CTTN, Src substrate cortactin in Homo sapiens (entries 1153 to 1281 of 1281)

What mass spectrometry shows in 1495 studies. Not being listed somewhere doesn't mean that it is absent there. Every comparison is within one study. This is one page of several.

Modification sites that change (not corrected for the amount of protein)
  S261 phosphorylation (Q14247): human OVCAR5 ovarian cancer cells; cisplatin for 24 h vs untreated, V5 control cells: 2.5x lower (n=4)
  S261 phosphorylation (Q14247): human OVCAR5 ovarian cancer cells; cisplatin for 24 h vs untreated, V5-CT45 cells: 6.1x lower (n=4)
  S261 phosphorylation (Q14247): human retinal pigment epithelial cells; USP7 inhibitor (2 h) vs untreated: 3.1x lower (n=3)
  S261 phosphorylation (Q14247): human retinal pigment epithelial cells; USP7 inhibitor (4 h) vs untreated: 2.1x lower (n=2)
  S282 phosphorylation (Q14247): human BT-474 cells; 10% serum (10 min) vs untreated: 3.3x lower (n=4)
  S282 phosphorylation (Q14247): human cardiac myocytes (HCM) in culture; 10% serum (10 min) vs untreated: 1.7x lower (n=4)
  S282 phosphorylation (Q14247): human DLD-1 cells; 10% serum (10 min) vs untreated: 19x lower (n=4)
  S282 phosphorylation (Q14247): human HaCaT cells; 10% serum (10 min) vs untreated: 3.1x lower (n=4)
  S282 phosphorylation (Q14247): human MIA PaCa-2 cells; 10% serum (10 min) vs untreated: 3.6x lower (n=4)
  S282 phosphorylation (Q14247): human ML-1 cells; 10% serum (10 min) vs untreated: 3.8x lower (n=4)
  S282 phosphorylation (Q14247): human retinal pigment epithelial cells; okadaic acid vs untreated: 5.1x higher (n=3)
  S298 phosphorylation (Q14247): human retinal pigment epithelial cells; USP7 inhibitor (2 h) vs untreated: 1.4x higher (n=3)
  S298 phosphorylation (Q14247): human retinal pigment epithelial cells; USP7 inhibitor (4 h) vs untreated: 1.8x higher (n=2)
  S298 phosphorylation (Q14247): human retinal pigment epithelial cells; okadaic acid vs untreated: 4.4x higher (n=3)
  S298 phosphorylation (Q14247): human RPE1 epithelial cells; DYRK1B-SFB overexpression (doxycycline, 36 h) vs DYRK1B control line: 1.6x higher (n=2)
  S322 phosphorylation (Q14247): human BT-474 cells; 10% serum (10 min) vs untreated: 3.3x lower (n=4)
  S322 phosphorylation (Q14247): human DLD-1 cells; 10% serum (10 min) vs untreated: 6.3x lower (n=4)
  S322 phosphorylation (Q14247): human ML-1 cells; 10% serum (10 min) vs untreated: 2.1x lower (n=4)
  S348 phosphorylation (Q14247): human PANC-1 pancreatic carcinoma cells; vvDD-IL2 vaccinia virus infection vs mock: 2.8x higher (n=4)
  S405 phosphorylation (Q14247): human A549-ACE2 cells; SARS-CoV-2 infection (24 h) vs mock: 2.2x higher (n=3)
  S405 phosphorylation (Q14247): washed blood platelets from healthy adult volunteers; CRP-XL (10 µg/ml, 5 min) vs resting: 1.4x lower (n=5)
  S405 phosphorylation (Q14247): human BT-474 cells; 10% serum (10 min) vs untreated: 1.6x higher (n=4)
  S405 phosphorylation (Q14247): human cardiac myocytes (HCM) in culture; 10% serum (10 min) vs untreated: 1.9x higher (n=4)
  S405 phosphorylation (Q14247): human coronary artery endothelial cells in culture; VEGFA (15 min) vs untreated: 3.5x higher (n=4)
  S405 phosphorylation (Q14247): human DLD-1 cells; 10% serum (10 min) vs untreated: 2x higher (n=4)
  S405 phosphorylation (Q14247): human HCT116 cells; Salmonella infection (2 h) vs uninfected: 1.8x lower (n=3)
  S405 phosphorylation (Q14247): human foreskin fibroblast HFF-1 cells; monkeypox virus infection (12 h) vs mock: 1.8x higher (n=5)
  S405 phosphorylation (Q14247): human foreskin fibroblast HFF-1 cells; monkeypox virus infection (24 h) vs mock: 2.7x higher (n=5)
  S405 phosphorylation (Q14247): human Jurkat T cells; activation for 18 h vs unstimulated: 3.8x higher (n=3)
  S405 phosphorylation (Q14247): human MCF-7 breast cancer cells; FGF4 (1 h) vs untreated: 1.9x higher (n=3)
  S405 phosphorylation (Q14247): human OVCAR5 ovarian cancer cells; cisplatin for 24 h vs untreated, V5 control cells: 3.3x higher (n=4)
  S405 phosphorylation (Q14247): human OVCAR5 ovarian cancer cells; cisplatin for 24 h vs untreated, V5-CT45 cells: 5.3x higher (n=4)
  S405 phosphorylation (Q14247): human retinal pigment epithelial cells; USP7 inhibitor (2 h) vs untreated: 1.4x higher (n=3)
  S405 phosphorylation (Q14247): human retinal pigment epithelial cells; USP7 inhibitor (4 h) vs untreated: 1.3x higher (n=2)
  S405 phosphorylation (Q14247): human RPE1 epithelial cells; DYRK1B-SFB overexpression (doxycycline, 36 h) vs DYRK1B control line: 1.4x higher (n=2)
  S405 phosphorylation (Q14247): differentiated human SGBS adipocytes at day 12 vs human SGBS preadipocytes; differentiated adipocytes (solvent) vs preadipocytes: 2.7x lower (n=4)
  S405 phosphorylation (Q14247): human skin-derived mast cells cultured from skin; SCF (8 min) vs untreated: 3x higher (n=3)
  S405 phosphorylation (Q14247): human skin-derived mast cells cultured from skin; SCF (30 min) vs untreated: 4.2x higher (n=3)
  S405 phosphorylation (Q14247): human skin-derived mast cells cultured from foreskin tissue; SCF (8 min) vs untreated: 3x higher (n=3)
  S405 phosphorylation (Q14247): human skin-derived mast cells cultured from foreskin tissue; SCF (30 min) vs untreated: 4.2x higher (n=3)
  S405 phosphorylation (Q14247): human SW-480 colorectal adenocarcinoma cells; LB-100 (4 µM, 12 h) vs untreated: 1.9x higher (n=4)
  S405 phosphorylation (Q14247): human T24 bladder cancer cells; hypoxia and glucose deprivation vs normoxia and glucose-replete: 2.6x lower (n=3)
  S405 phosphorylation (Q14247): orthotopic xenograft tumours of human HPAF-II pancreatic cancer cells in NSG mice; ETC-159 (56 h) vs vehicle: 1.7x higher (n=5)
  S417 phosphorylation (Q14247): left ventricle myocardium of adult humans; advanced heart failure vs non-failing control: 1.9x higher (n=8)
  S417 phosphorylation (Q14247): differentiated human SGBS adipocytes at day 12; 2 µM rosiglitazone vs solvent control: 3x higher (n=4)
  S417 phosphorylation (Q14247): differentiated human SGBS adipocytes at day 12 vs human SGBS preadipocytes; differentiated adipocytes (solvent) vs preadipocytes: 6.2x lower (n=4)
  S418 phosphorylation (Q14247): human BL-2 Burkitt lymphoma cells; 30 min anti-IgM stimulation vs unstimulated, both with DMSO solvent: 1.3x higher (n=2)
  S418 phosphorylation (Q14247): washed blood platelets from healthy adult volunteers; CRP-XL (10 µg/ml, 5 min) vs resting: 1.9x higher (n=5)
  S418 phosphorylation (Q14247): human cardiac myocytes (HCM) in culture; 10% serum (10 min) vs untreated: 1.8x higher (n=4)
  S418 phosphorylation (Q14247): human DLD-1 cells; 10% serum (10 min) vs untreated: 1.8x higher (n=4)
  S418 phosphorylation (Q14247): human NCI-H358 lung cancer cells; MRTX1257 (24 h) vs DMSO: 1.8x lower (n=4)
  S418 phosphorylation (Q14247): human HaCaT cells; 10% serum (10 min) vs untreated: 1.7x higher (n=4)
  S418 phosphorylation (Q14247): human intestine tissue; ischemia-reperfusion stage 1 vs normal tissue: 33x higher (n=3)
  S418 phosphorylation (Q14247): human iPSC-derived alveolar epithelial type 2 cells carrying doxycycline-inducible KRAS G12D; doxycycline-induced KRAS G12D vs vehicle: 1.4x higher (n=4)
  S418 phosphorylation (Q14247): human Jurkat T cells; activation for 15 min vs unstimulated: 1.8x higher (n=3)
  S418 phosphorylation (Q14247): human Jurkat T cells; activation for 18 h vs unstimulated: 3.5x higher (n=3)
  S418 phosphorylation (Q14247): human K562 chronic myeloid leukemia cells and their imatinib-resistant derivative ImR; imatinib vs untreated in K562: 2.4x lower (n=4)
  S418 phosphorylation (Q14247): human MIA PaCa-2 pancreatic cancer cells; MRTX1257 (24 h) vs DMSO: 1.3x lower (n=4)
  S418 phosphorylation (Q14247): primary human monocyte-derived macrophages differentiated in vitro from blood CD14+ monocytes; M2a (M-CSF, then IL-4 and IL-13) vs M1 (GM-CSF, then LPS and IFN-γ): 4.9x lower (n=4)
  S418 phosphorylation (Q14247): differentiated human SGBS adipocytes at day 12; 2 µM rosiglitazone vs solvent control: 1.8x higher (n=4)
  S418 phosphorylation (Q14247): differentiated human SGBS adipocytes at day 12 vs human SGBS preadipocytes; differentiated adipocytes (solvent) vs preadipocytes: 3.9x lower (n=4)
  S426 phosphorylation (Q14247): human HaCaT cells; 10% serum (10 min) vs untreated: 2.3x higher (n=4)
  S426 phosphorylation (Q14247): human MIA PaCa-2 cells; 10% serum (10 min) vs untreated: 2.9x higher (n=4)
  S426 phosphorylation (Q14247): human ML-1 cells; 10% serum (10 min) vs untreated: 1.6x higher (n=4)
  S426 phosphorylation (Q14247): human retinal pigment epithelial cells; okadaic acid vs untreated: 4x higher (n=3)
  S426 phosphorylation (Q14247): orthotopic xenograft tumours of human HPAF-II pancreatic cancer cells in NSG mice; ETC-159 (56 h) vs vehicle: 2.4x higher (n=5)
  S432 phosphorylation (Q14247): washed blood platelets from healthy adult volunteers; CRP-XL (10 µg/ml, 5 min) vs resting: 6.7x higher (n=5)
  S438 phosphorylation (Q14247): human cardiac myocytes (HCM) in culture; 10% serum (10 min) vs untreated: 32x higher (n=4)
  S438 phosphorylation (Q14247): human retinal pigment epithelial cells; okadaic acid vs untreated: 1.6x higher (n=3)
  S438 phosphorylation (Q14247): human RPE-1 retinal pigment epithelial cells; DYRK1A(WT)-SFB overexpression vs parental: 1.6x higher (n=4)
  S438 phosphorylation (Q14247): human RPE-1 retinal pigment epithelial cells; kinase-dead DYRK1A(K188R)-SFB vs wild-type DYRK1A-SFB overexpression: 1.5x lower (n=4)
  S447 phosphorylation (Q14247): human OVCAR5 ovarian cancer cells; cisplatin for 24 h vs untreated, V5-CT45 cells: 2.6x lower (n=4)
  S447 phosphorylation (Q14247): human retinal pigment epithelial cells; USP7 inhibitor (4 h) vs untreated: 1.4x higher (n=2)
  S447 phosphorylation (Q14247): human retinal pigment epithelial cells; okadaic acid vs untreated: 1.9x higher (n=3)
  S5 phosphorylation (Q14247): human PANC-1 pancreatic carcinoma cells; vvDD-IL2 vaccinia virus infection vs mock: 1.7x higher (n=4)
  T145 phosphorylation (Q14247): human cardiac myocytes (HCM) in culture; 10% serum (10 min) vs untreated: 24x lower (n=4)
  T24 phosphorylation (Q14247): human retinal pigment epithelial cells; USP7 inhibitor (4 h) vs untreated: 1.4x higher (n=2)
  T323 phosphorylation (Q14247): human BT-474 cells; 10% serum (10 min) vs untreated: 2.7x lower (n=4)
  T323 phosphorylation (Q14247): human DLD-1 cells; 10% serum (10 min) vs untreated: 7.4x lower (n=4)
  T323 phosphorylation (Q14247): human HaCaT cells; 10% serum (10 min) vs untreated: 2.3x lower (n=4)
  T323 phosphorylation (Q14247): human HepG2 cells; 10% serum (10 min) vs untreated: 1.8x lower (n=4)
  T399 phosphorylation (Q14247): washed blood platelets from healthy adult volunteers; CRP-XL (10 µg/ml, 5 min) vs resting: 1.5x higher (n=5)
  T399 phosphorylation (Q14247): human RPE1 epithelial cells; DYRK1B-SFB overexpression (doxycycline, 36 h) vs DYRK1B control line: 1.4x higher (n=2)
  T399 phosphorylation (Q14247): human RPE-1 retinal pigment epithelial cells; DYRK1A(WT)-SFB overexpression vs parental: 1.8x higher (n=4)
  T399 phosphorylation (Q14247): human RPE-1 retinal pigment epithelial cells; kinase-dead DYRK1A(K188R)-SFB vs wild-type DYRK1A-SFB overexpression: 1.6x lower (n=4)
  T399 phosphorylation (Q14247): differentiated human SGBS adipocytes at day 12; 2 µM rosiglitazone vs solvent control: 1.9x lower (n=4)
  T401 phosphorylation (Q14247): human A549-ACE2 cells; SARS-CoV-2 infection (24 h) vs mock: 2.2x higher (n=3)
  T401 phosphorylation (Q14247): washed blood platelets from healthy adult volunteers; CRP-XL (10 µg/ml, 5 min) vs resting: 1.5x lower (n=5)
  T401 phosphorylation (Q14247): human coronary artery endothelial cells in culture; VEGFA (15 min) vs untreated: 1.7x higher (n=4)
  T401 phosphorylation (Q14247): human HCT116 cells; Salmonella infection (30 min) vs uninfected: 2.2x lower (n=3)
  T401 phosphorylation (Q14247): human HCT116 cells; Salmonella infection (2 h) vs uninfected: 2x lower (n=3)
  T401 phosphorylation (Q14247): human foreskin fibroblast HFF-1 cells; monkeypox virus infection (12 h) vs mock: 1.7x higher (n=5)
  T401 phosphorylation (Q14247): human foreskin fibroblast HFF-1 cells; monkeypox virus infection (24 h) vs mock: 2.6x higher (n=5)
  T401 phosphorylation (Q14247): human Jurkat T cells; activation for 18 h vs unstimulated: 3.4x higher (n=3)
  T401 phosphorylation (Q14247): human OVCAR5 ovarian cancer cells; cisplatin for 24 h vs untreated, V5 control cells: 2.4x higher (n=4)
  T401 phosphorylation (Q14247): human OVCAR5 ovarian cancer cells; cisplatin for 24 h vs untreated, V5-CT45 cells: 3.6x higher (n=4)
  T401 phosphorylation (Q14247): human pancreatic islets from an organ donor; GLP-1 (100 nM) vs buffer with 10 mM glucose: 2.2x higher (n=4)
  T401 phosphorylation (Q14247): differentiated human SGBS adipocytes at day 12 vs human SGBS preadipocytes; differentiated adipocytes (solvent) vs preadipocytes: 1.8x lower (n=4)
  T401 phosphorylation (Q14247): human skin-derived mast cells cultured from skin; SCF (8 min) vs untreated: 1.6x higher (n=3)
  T401 phosphorylation (Q14247): human skin-derived mast cells cultured from skin; SCF (30 min) vs untreated: 1.7x higher (n=3)
  T401 phosphorylation (Q14247): human skin-derived mast cells cultured from foreskin tissue; SCF (8 min) vs untreated: 1.6x higher (n=3)
  T401 phosphorylation (Q14247): human skin-derived mast cells cultured from foreskin tissue; SCF (30 min) vs untreated: 1.7x higher (n=3)
  T401 phosphorylation (Q14247): human SW-480 colorectal adenocarcinoma cells; LB-100 (4 µM, 12 h) vs untreated: 1.6x higher (n=4)
  T401 phosphorylation (Q14247): human T24 bladder cancer cells; hypoxia and glucose deprivation vs normoxia and glucose-replete: 1.8x lower (n=3)
  T401 phosphorylation (Q14247): orthotopic xenograft tumours of human HPAF-II pancreatic cancer cells in NSG mice; ETC-159 (56 h) vs vehicle: 1.6x higher (n=5)
  T411 phosphorylation (Q14247): human foreskin fibroblast HFF-1 cells; monkeypox virus infection (24 h) vs mock: 1.6x higher (n=5)
  T411 phosphorylation (Q14247): human RPE1 epithelial cells; DYRK1B-SFB overexpression (doxycycline, 36 h) vs DYRK1B control line: 4.3x lower (n=2)
  T411 phosphorylation (Q14247): differentiated human SGBS adipocytes at day 12; 2 µM rosiglitazone vs solvent control: 2.3x lower (n=4)
  Y141 phosphotyrosine (Q14247): washed blood platelets from healthy adult volunteers; CRP-XL (10 µg/ml, 5 min) vs resting: 2.6x higher (n=5)
  Y154 phosphotyrosine (Q14247): washed blood platelets from healthy adult volunteers; CRP-XL (10 µg/ml, 5 min) vs resting: 5.3x higher (n=5)
  Y154 phosphorylation (Q14247): human K562 chronic myeloid leukemia cells and their imatinib-resistant derivative ImR; imatinib vs untreated in K562: 1.8x lower (n=4)
  Y178 phosphotyrosine (Q14247): washed blood platelets from healthy adult volunteers; CRP-XL (10 µg/ml, 5 min) vs resting: 2.6x higher (n=5)
  Y215 phosphorylation (Q14247): human HaCaT cells; 10% serum (10 min) vs untreated: 24x higher (n=4)
  Y289 phosphotyrosine (Q14247): washed blood platelets from healthy adult volunteers; CRP-XL (10 µg/ml, 5 min) vs resting: 4.6x higher (n=5)
  Y289 phosphorylation (Q14247): human retinal pigment epithelial cells; okadaic acid vs untreated: 5.9x higher (n=3)
  Y334 phosphotyrosine (Q14247): washed blood platelets from healthy adult volunteers; CRP-XL (10 µg/ml, 5 min) vs resting: 2.7x higher (n=5)
  Y334 phosphorylation (Q14247): human HaCaT cells; 10% serum (10 min) vs untreated: 3x higher (n=4)
  Y334 phosphorylation (Q14247): human K562 chronic myeloid leukemia cells and their imatinib-resistant derivative ImR; imatinib vs untreated in K562: 2.1x lower (n=4)
  Y334 phosphorylation (Q14247): human ML-1 cells; 10% serum (10 min) vs untreated: 5x lower (n=4)
  Y334 phosphorylation (Q14247): human SW620 colorectal carcinoma cells; regorafenib, selumetinib, vemurafenib and GDC-0994 combination vs vehicle: 1.6x lower (n=2)
  Y334 phosphotyrosine (Q14247): orthotopic xenograft tumours of human HPAF-II pancreatic cancer cells in NSG mice; ETC-159 (56 h) vs vehicle: 2x higher (n=5)
  Y421 tyrosine phosphorylation (Q14247): human HBL1 B-cell lymphoma cells; CSK inhibitor (120 min) vs DMSO: 2.1x lower (n=3)
  Y421 phosphorylation (Q14247): human SW620 colorectal carcinoma cells; regorafenib, selumetinib, vemurafenib and GDC-0994 combination vs vehicle: 1.6x lower (n=2)
  Y446 phosphotyrosine (Q14247): washed blood platelets from healthy adult volunteers; CRP-XL (10 µg/ml, 5 min) vs resting: 2.6x higher (n=5)
  Y446 phosphorylation (Q14247): human DLD-1 cells; 10% serum (10 min) vs untreated: 3.1x higher (n=4)
  Y446 phosphorylation (Q14247): human H1975 lung adenocarcinoma cells; osimertinib-resistant AZR4 vs sensitive parental, both DMSO-treated: 2.3x lower (n=3)
  Y446 phosphorylation (Q14247): human H1975 lung adenocarcinoma cells; osimertinib-resistant AZR3 vs sensitive parental, both treated with 50 nM osimertinib for 1 h: 2x lower (n=3)
  Y453 phosphorylation (Q14247): human K562 chronic myeloid leukemia cells and their imatinib-resistant derivative ImR; imatinib vs untreated in K562: 1.8x lower (n=4)
  Y545 phosphotyrosine (Q14247): washed blood platelets from healthy adult volunteers; CRP-XL (10 µg/ml, 5 min) vs resting: 1.5x higher (n=5)